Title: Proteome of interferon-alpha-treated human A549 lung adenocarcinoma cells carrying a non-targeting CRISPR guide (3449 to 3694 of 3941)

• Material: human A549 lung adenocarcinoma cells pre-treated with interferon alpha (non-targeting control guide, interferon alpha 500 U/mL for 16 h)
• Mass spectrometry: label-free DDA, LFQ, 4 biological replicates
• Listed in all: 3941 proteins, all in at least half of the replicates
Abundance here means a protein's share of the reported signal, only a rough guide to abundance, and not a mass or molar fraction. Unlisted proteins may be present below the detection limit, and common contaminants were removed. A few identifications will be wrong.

• HELLS Lymphoid-specific helicase  17 ppm
• VPS26B Vacuolar protein sorting-associated protein 26B  17 ppm
• SYNRG Synergin gamma  17 ppm
• EXOC8 Exocyst complex component 8  17 ppm
• NFKB1 Nuclear factor NF-kappa-B p105 subunit  17 ppm
• CUL2 Cullin-2  17 ppm
• CNOT9 CCR4-NOT transcription complex subunit 9  17 ppm
• MYO19 Unconventional myosin-XIX  17 ppm
• TUBGCP2 Gamma-tubulin complex component 2  17 ppm
• REPIN1 DNA-binding protein REPIN1  17 ppm
• PHACTR4 Phosphatase and actin regulator 4  17 ppm
• AKAP8L A-kinase anchor protein 8-like  17 ppm
• ZC3H13 Zinc finger CCCH domain-containing protein 13  17 ppm
• MED4 Mediator of RNA polymerase II transcription subunit 4  17 ppm
• RAB5A Ras-related protein Rab-5A  17 ppm
• TTC19 Tetratricopeptide repeat protein 19, mitochondrial  17 ppm
• CHD8 Chromodomain-helicase-DNA-binding protein 8  17 ppm
• NELFCD Negative elongation factor C/D  17 ppm
• TAX1BP1 Tax1-binding protein 1  17 ppm
• ADGRG1 Adhesion G-protein coupled receptor G1  17 ppm
• UTP11 Probable U3 small nucleolar RNA-associated protein 11  17 ppm
• PKN2 Serine/threonine-protein kinase N2  17 ppm
• NUDT16 U8 snoRNA-decapping enzyme  17 ppm
• ZNFX1 NFX1-type zinc finger-containing protein 1  17 ppm
• CHAF1B Chromatin assembly factor 1 subunit B  17 ppm
• TNFRSF10B Tumor necrosis factor receptor superfamily member 10B  17 ppm
• MT-ND4 NADH-ubiquinone oxidoreductase chain 4  17 ppm
• RELCH RAB11-binding protein RELCH  17 ppm
• DUS3L tRNA-dihydrouridine(47) synthase [NAD(P)(+)]-like  17 ppm
• STXBP3 Syntaxin-binding protein 3  17 ppm
• NCSTN Nicastrin  17 ppm
• GNA11/GNAQ Guanine nucleotide-binding protein subunit alpha-11  17 ppm
• CCND3 G1/S-specific cyclin-D3  17 ppm
• ASL Argininosuccinate lyase  17 ppm
• MSTO1 Protein misato homolog 1  17 ppm
• ARMCX3 Armadillo repeat-containing X-linked protein 3  17 ppm
• C5orf22 UPF0489 protein C5orf22  17 ppm
• ZNF280C Zinc finger protein 280C  17 ppm
• CLNS1A Methylosome subunit pICln  17 ppm
• LRCH3 DISP complex protein LRCH3  17 ppm
• SKIC3 Superkiller complex protein 3  17 ppm
• PRKCA Protein kinase C alpha type  17 ppm
• NUBP1 Cytosolic Fe-S cluster assembly factor NUBP1  17 ppm
• SMARCB1 SWI/SNF-related matrix-associated actin-dependent regulator of chromatin subfamily B member 1  17 ppm
• XRCC4 DNA repair protein XRCC4  17 ppm
• HAUS6 HAUS augmin-like complex subunit 6  16 ppm
• GYS1 Glycogen [starch] synthase, muscle  16 ppm
• CARMIL1 F-actin-uncapping protein LRRC16A  16 ppm
• VIPAS39 Spermatogenesis-defective protein 39 homolog  16 ppm
• PARP12 Protein mono-ADP-ribosyltransferase PARP12  16 ppm
• TRAPPC3 Trafficking protein particle complex subunit 3  16 ppm
• TOR1A Torsin-1A  16 ppm
• PRPF39 Pre-mRNA-processing factor 39  16 ppm
• PPP4C Serine/threonine-protein phosphatase 4 catalytic subunit  16 ppm
• ITPRIP Inositol 1,4,5-trisphosphate receptor-interacting protein  16 ppm
• SLC4A7 Sodium bicarbonate cotransporter 3  16 ppm
• AAK1 AP2-associated protein kinase 1  16 ppm
• PPFIBP1 Liprin-beta-1  16 ppm
• TDRD7 Tudor domain-containing protein 7  16 ppm
• PPCS Phosphopantothenate--cysteine ligase  16 ppm
• SIRT5 NAD-dependent protein deacylase sirtuin-5, mitochondrial  16 ppm
• RABGGTB Geranylgeranyl transferase type-2 subunit beta  16 ppm
• PDE4D 3',5'-cyclic-AMP phosphodiesterase 4D  16 ppm
• NUP58 Nucleoporin p58/p45  16 ppm
• ATP6AP1 V-type proton ATPase subunit S1  16 ppm
• FOXK2 Forkhead box protein K2  16 ppm
• COG4 Conserved oligomeric Golgi complex subunit 4  16 ppm
• PTEN Phosphatidylinositol 3,4,5-trisphosphate 3-phosphatase and dual-specificity protein phosphatase PTEN  16 ppm
• RMDN3 Regulator of microtubule dynamics protein 3  16 ppm
• ORC2 Origin recognition complex subunit 2  16 ppm
• PHRF1 PHD and RING finger domain-containing protein 1  16 ppm
• CDC37L1 Hsp90 co-chaperone Cdc37-like 1  16 ppm
• CDK5 Cyclin-dependent kinase 5  16 ppm
• NIPSNAP3A Protein NipSnap homolog 3A  16 ppm
• RNMT mRNA cap guanine-N(7) methyltransferase  16 ppm
• KIF3A Kinesin-like protein KIF3A  16 ppm
• SMC6 Structural maintenance of chromosomes protein 6  16 ppm
• PCF11 Pre-mRNA cleavage complex 2 protein Pcf11  16 ppm
• SSH3 Protein phosphatase Slingshot homolog 3  16 ppm
• PIP4K2B Phosphatidylinositol 5-phosphate 4-kinase type-2 beta  16 ppm
• ZFYVE16 Zinc finger FYVE domain-containing protein 16  16 ppm
• BCL9L B-cell CLL/lymphoma 9-like protein  15 ppm
• CLDN1 Claudin-1  15 ppm
• ALKBH5 RNA demethylase ALKBH5  15 ppm
• TRAPPC8 Trafficking protein particle complex subunit 8  15 ppm
• ANAPC5 Anaphase-promoting complex subunit 5  15 ppm
• VWA8 von Willebrand factor A domain-containing protein 8  15 ppm
• TIMM29 Mitochondrial import inner membrane translocase subunit Tim29  15 ppm
• REPS1 RalBP1-associated Eps domain-containing protein 1  15 ppm
• DOCK7 Dedicator of cytokinesis protein 7  15 ppm
• MRPL20 Large ribosomal subunit protein bL20m  15 ppm
• PPWD1 Peptidylprolyl isomerase domain and WD repeat-containing protein 1  15 ppm
• TTC9C Tetratricopeptide repeat protein 9C  15 ppm
• MAP4K4 Mitogen-activated protein kinase kinase kinase kinase 4  15 ppm
• UEVLD Ubiquitin-conjugating enzyme E2 variant 3  15 ppm
• SPTLC2 Serine palmitoyltransferase 2  15 ppm
• MTRR Methionine synthase reductase  15 ppm
• ISOC2 Isochorismatase domain-containing protein 2  15 ppm
• TXNRD2 Thioredoxin reductase 2, mitochondrial  15 ppm
• CHMP6 Charged multivesicular body protein 6  15 ppm
• MTX3 Metaxin-3  15 ppm
• TBC1D22A TBC1 domain family member 22A  15 ppm
• RNF2 E3 ubiquitin-protein ligase RING2  15 ppm
• DPY19L1 Protein C-mannosyl-transferase DPY19L1  15 ppm
• PATL1 Protein PAT1 homolog 1  15 ppm
• CNOT10 CCR4-NOT transcription complex subunit 10  15 ppm
• STXBP1 Syntaxin-binding protein 1  15 ppm
• DHX8 ATP-dependent RNA helicase DHX8  15 ppm
• DNAJC17 DnaJ homolog subfamily C member 17  15 ppm
• MIB1 E3 ubiquitin-protein ligase MIB1  15 ppm
• NECAP1 Adaptin ear-binding coat-associated protein 1  15 ppm
• HDHD2 Haloacid dehalogenase-like hydrolase domain-containing protein 2  15 ppm
• POLE DNA polymerase epsilon catalytic subunit A  15 ppm
• NARS2 Asparaginyl-tRNA synthetase  15 ppm
• SRPK2 SRSF protein kinase 2  15 ppm
• USP24 Ubiquitin carboxyl-terminal hydrolase 24  15 ppm
• THADA tRNA (32-2'-O)-methyltransferase regulator THADA  15 ppm
• GOLM2 Protein GOLM2  15 ppm
• KIF22 Kinesin-like protein KIF22  15 ppm
• STX17 Syntaxin-17  15 ppm
• PKMYT1 Membrane-associated tyrosine- and threonine-specific cdc2-inhibitory kinase  15 ppm
• CTU1 Cytoplasmic tRNA 2-thiolation protein 1  15 ppm
• ABCB6 ATP-binding cassette sub-family B member 6  15 ppm
• NOL10 Nucleolar protein 10  14 ppm
• SNX4 Sorting nexin-4  14 ppm
• ACSF3 Malonate--CoA ligase ACSF3, mitochondrial  14 ppm
• SDAD1 Protein SDA1 homolog  14 ppm
• AMPD2 AMP deaminase 2  14 ppm
• MFGE8 Lactadherin  14 ppm
• GOSR2 Golgi SNAP receptor complex member 2  14 ppm
• TRMT11 tRNA (guanine(10)-N(2))-methyltransferase TRMT11  14 ppm
• MAP2K7 Dual specificity mitogen-activated protein kinase kinase 7  14 ppm
• ZMAT2 Zinc finger matrin-type protein 2  14 ppm
• CREB1/CREM Cyclic AMP-responsive element-binding protein 1  14 ppm
• LARP7 La-related protein 7  14 ppm
• RXRA Retinoic acid receptor RXR-alpha  14 ppm
• CHEK1 Serine/threonine-protein kinase Chk1  14 ppm
• CCDC90B Coiled-coil domain-containing protein 90B, mitochondrial  14 ppm
• KIDINS220 Kinase D-interacting substrate of 220 kDa  14 ppm
• FNBP1L Formin-binding protein 1-like  14 ppm
• YIF1B Protein YIF1B  14 ppm
• ARHGEF7 Rho guanine nucleotide exchange factor 7  14 ppm
• PHKG2 Phosphorylase b kinase gamma catalytic chain, liver/testis isoform  14 ppm
• MXRA7 Matrix-remodeling-associated protein 7  14 ppm
• SFSWAP Splicing factor, suppressor of white-apricot homolog  14 ppm
• MYLK Myosin light chain kinase, smooth muscle  14 ppm
• UTRN Utrophin  14 ppm
• OCRL Inositol polyphosphate 5-phosphatase OCRL  14 ppm
• LCMT1 Leucine carboxyl methyltransferase 1  14 ppm
• CEP97 Centrosomal protein of 97 kDa  14 ppm
• PARVB Beta-parvin  14 ppm
• GLA Alpha-galactosidase A  14 ppm
• LTN1 E3 ubiquitin-protein ligase listerin  14 ppm
• ARHGEF28 Rho guanine nucleotide exchange factor 28  14 ppm
• SMYD2 N-lysine methyltransferase SMYD2  14 ppm
• VTI1B Vesicle transport through interaction with t-SNAREs homolog 1B  13 ppm
• ACYP1 Acylphosphatase-1  13 ppm
• DCAF1 DDB1- and CUL4-associated factor 1  13 ppm
• IRAK1 Interleukin-1 receptor-associated kinase 1  13 ppm
• MCRIP1 Mapk-regulated corepressor-interacting protein 1  13 ppm
• CYB5R4 Cytochrome b5 reductase 4  13 ppm
• HEBP2 Heme-binding protein 2  13 ppm
• COG7 Conserved oligomeric Golgi complex subunit 7  13 ppm
• CYTH2/CYTH3/CYTH1 Cytohesin-2  13 ppm
• HEATR5B HEAT repeat-containing protein 5B  13 ppm
• MAPK3 Mitogen-activated protein kinase 3  13 ppm
• HMGA2 High mobility group protein HMGI-C  13 ppm
• ITCH E3 ubiquitin-protein ligase Itchy homolog  13 ppm
• LSM1 U6 snRNA-associated Sm-like protein LSm1  13 ppm
• ELMOD2 ELMO domain-containing protein 2  13 ppm
• MUL1 Mitochondrial ubiquitin ligase activator of NFKB 1  13 ppm
• CIRBP Cold-inducible RNA-binding protein  13 ppm
• FMNL2 Formin-like protein 2  13 ppm
• VMA22 Vacuolar ATPase assembly protein VMA22  13 ppm
• UBR2 E3 ubiquitin-protein ligase UBR2  13 ppm
• ACADS Short-chain specific acyl-CoA dehydrogenase, mitochondrial  13 ppm
• HIP1 Huntingtin-interacting protein 1  13 ppm
• IFT25 Intraflagellar transport protein 25 homolog  13 ppm
• PON3 Serum paraoxonase/lactonase 3  13 ppm
• SLC25A22/SLC25A18 Mitochondrial glutamate carrier 1  13 ppm
• YAF2 YY1-associated factor 2  13 ppm
• HERC2 E3 ubiquitin-protein ligase HERC2  13 ppm
• SEC24A Protein transport protein Sec24A  13 ppm
• KLHDC4 Kelch domain-containing protein 4  13 ppm
• RAB2B Ras-related protein Rab-2B  13 ppm
• TCP11L1 T-complex protein 11-like protein 1  13 ppm
• NDUFC1 NADH dehydrogenase [ubiquinone] 1 subunit C1, mitochondrial  13 ppm
• PANK4 4'-phosphopantetheine phosphatase  13 ppm
• LPGAT1 Acyl-CoA:lysophosphatidylglycerol acyltransferase 1  13 ppm
• SPAST Spastin  13 ppm
• SNX18 Sorting nexin-18  13 ppm
• C11orf68 UPF0696 protein C11orf68  13 ppm
• MOSPD2 Motile sperm domain-containing protein 2  13 ppm
• ERCC2 General transcription and DNA repair factor IIH helicase subunit XPD  13 ppm
• UBL4A Ubiquitin-like protein 4A  13 ppm
• MUC5B Mucin-5B  13 ppm
• DOHH Deoxyhypusine hydroxylase  13 ppm
• GALNT1 Polypeptide N-acetylgalactosaminyltransferase 1  13 ppm
• RSBN1L Lysine-specific demethylase RSBN1L  13 ppm
• SLFN5 Schlafen family member 5  13 ppm
• TCAF1 TRPM8 channel-associated factor 1  13 ppm
• KIF13B Kinesin-like protein KIF13B  13 ppm
• SMG1 Serine/threonine-protein kinase SMG1  13 ppm
• DERPC Decreased expression in renal and prostate cancer protein  13 ppm
• EPS15 Epidermal growth factor receptor substrate 15  13 ppm
• SNTB2 Beta-2-syntrophin  13 ppm
• TFCP2 Alpha-globin transcription factor CP2  13 ppm
• OSGEPL1 tRNA N6-adenosine threonylcarbamoyltransferase, mitochondrial  13 ppm
• PI4K2A Phosphatidylinositol 4-kinase type 2-alpha  13 ppm
• MLF2 Myeloid leukemia factor 2  13 ppm
• CUL5 Cullin-5  13 ppm
• RNF149 E3 ubiquitin-protein ligase RNF149  13 ppm
• MTIF2 Translation initiation factor IF-2, mitochondrial  12 ppm
• ALG3 Dol-P-Man:Man(5)GlcNAc(2)-PP-Dol alpha-1,3-mannosyltransferase  12 ppm
• ALG2 Alpha-1,3/1,6-mannosyltransferase ALG2  12 ppm
• STK38 Serine/threonine-protein kinase 38  12 ppm
• APTX Aprataxin  12 ppm
• NELFE Negative elongation factor E  12 ppm
• TNPO2 Transportin-2  12 ppm
• MB21D2 Nucleotidyltransferase MB21D2  12 ppm
• RPS19BP1 Active regulator of SIRT1  12 ppm
• COG2 Conserved oligomeric Golgi complex subunit 2  12 ppm
• MCEE Methylmalonyl-CoA epimerase, mitochondrial  12 ppm
• DMAP1 DNA methyltransferase 1-associated protein 1  12 ppm
• MET Hepatocyte growth factor receptor  12 ppm
• PRKAG1 5'-AMP-activated protein kinase subunit gamma-1  12 ppm
• NSMCE1 Non-structural maintenance of chromosomes element 1 homolog  12 ppm
• KNSTRN Small kinetochore-associated protein  12 ppm
• DDHD2 Triacylglycerol hydrolase DDHD2  12 ppm
• INTS5 Integrator complex subunit 5  12 ppm
• TNS4 Tensin-4  12 ppm
• MAP3K20 Mitogen-activated protein kinase kinase kinase 20  12 ppm
• CRLF3 Cytokine receptor-like factor 3  12 ppm
• PITPNM1 Membrane-associated phosphatidylinositol transfer protein 1  12 ppm
• ARAF Serine/threonine-protein kinase A-Raf  12 ppm
• UBE4A Ubiquitin conjugation factor E4 A  12 ppm
• DOCK1 Dedicator of cytokinesis protein 1  12 ppm
• CHD1L Chromodomain-helicase-DNA-binding protein 1-like  12 ppm
• TRIM33 E3 ubiquitin-protein ligase TRIM33  12 ppm
• TRIM32 E3 ubiquitin-protein ligase TRIM32  12 ppm
• GPATCH1 G patch domain-containing protein 1  12 ppm
• URB1 Nucleolar pre-ribosomal-associated protein 1  12 ppm
• WDR3 WD repeat-containing protein 3  12 ppm
• CNNM4 Metal transporter CNNM4  12 ppm
• QTRT1 Queuine tRNA-ribosyltransferase catalytic subunit 1  12 ppm
• NSMCE2 E3 SUMO-protein ligase NSE2  12 ppm